Ufd1 (Ubiquitin fusion degradation protein 1 homolog), Drosophila melanogaster

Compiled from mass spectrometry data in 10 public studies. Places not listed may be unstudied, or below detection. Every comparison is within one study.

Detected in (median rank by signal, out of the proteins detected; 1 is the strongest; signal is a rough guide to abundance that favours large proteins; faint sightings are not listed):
* testis  no. 910 of 5700 (1 study)
* preblastoderm embryo extract  no. 800 of 2500 (1 study)
* whole body  no. 1400 of 4900 (2 studies, 930 to 1900)
* S2R+ cells  no. 1500 of 4200 (1 study)
* head  no. 1900 of 5800 (2 studies, 1600 to 2100)
* prepupa  no. 2300 of 6900 (1 study)
* larva  no. 2200 of 5100 (2 studies, 2000 to 2500)

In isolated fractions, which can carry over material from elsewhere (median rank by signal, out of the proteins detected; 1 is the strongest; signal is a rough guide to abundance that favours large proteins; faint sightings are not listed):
* S2 cells, lipid droplets  no. 590 of 4100 (1 study)

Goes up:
* P. entomophila infection (6 h) vs uninfected [dissected guts of adult male Drosophila melanogaster]: 2x (n=5)
* P. entomophila infection (16 h) vs uninfected [dissected guts of adult male Drosophila melanogaster]: 2.2x (n=5)
* P. entomophila infection (16 h) vs uninfected [dissected guts of adult female Drosophila melanogaster]: 2.3x (n=5)